OPG144 (Virion membrane protein OPG144 precursor), Vaccinia virus

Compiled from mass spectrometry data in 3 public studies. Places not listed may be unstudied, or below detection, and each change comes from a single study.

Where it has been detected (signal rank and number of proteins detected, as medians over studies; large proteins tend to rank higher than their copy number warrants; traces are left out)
- HFFF-TERT fibroblasts (Homo sapiens with Vaccinia virus)	rank 870 of 7200 (1 study)

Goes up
- human HFFF-TERT fibroblasts; vaccinia virus 4 h vs 18 h mock: 1.4x (n=3)
- human HFFF-TERT fibroblasts; vaccinia virus 6 h vs 18 h mock: 3.2x (n=3)
- human HFFF-TERT fibroblasts; vaccinia virus 8 h vs 18 h mock: 9.3x (n=3)
- human HFFF-TERT fibroblasts; vaccinia virus 12 h vs 18 h mock: 21x (n=3); this study has 2 more such comparisons
- human HFFF-TERT fibroblasts, cell-surface glycoprotein enrichment; vaccinia virus infection (18 h) vs mock: 37x (n=2)
- human PANC-1 pancreatic carcinoma cells; vvDD-IL15 vaccinia virus infection vs mock: 7.2x (n=4)
- human PANC-1 pancreatic carcinoma cells; vvDD-IL2 vaccinia virus infection vs mock: 5.8x (n=4)

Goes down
- human HFFF-TERT fibroblasts; MG132 (from 2 h after infection) vs no MG132, in vaccinia virus infection at 12 h: 1.9x (n=3)

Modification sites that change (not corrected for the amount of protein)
- S14 phosphorylation (P68593): human PANC-1 pancreatic carcinoma cells; vvDD-IL2 vaccinia virus infection vs mock: 4x higher (n=4)
- S197 phosphorylation (P68593): human PANC-1 pancreatic carcinoma cells; vvDD-IL2 vaccinia virus infection vs mock: 2x higher (n=4)
- S32 phosphorylation (P68593): human PANC-1 pancreatic carcinoma cells; vvDD-IL2 vaccinia virus infection vs mock: 5.4x higher (n=4)
- T171 phosphorylation (P68593): human PANC-1 pancreatic carcinoma cells; vvDD-IL2 vaccinia virus infection vs mock: 5.1x higher (n=4)
- T177 phosphorylation (P68593): human PANC-1 pancreatic carcinoma cells; vvDD-IL2 vaccinia virus infection vs mock: 2.6x higher (n=4)
- T183 phosphorylation (P68593): human PANC-1 pancreatic carcinoma cells; vvDD-IL2 vaccinia virus infection vs mock: 2.8x higher (n=4)
- T194 and/or T200 phosphorylation (P68593): human PANC-1 pancreatic carcinoma cells; vvDD-IL2 vaccinia virus infection vs mock: 3.1x higher (n=4)
- T26 phosphorylation (P68593): human PANC-1 pancreatic carcinoma cells; vvDD-IL2 vaccinia virus infection vs mock: 2x higher (n=4)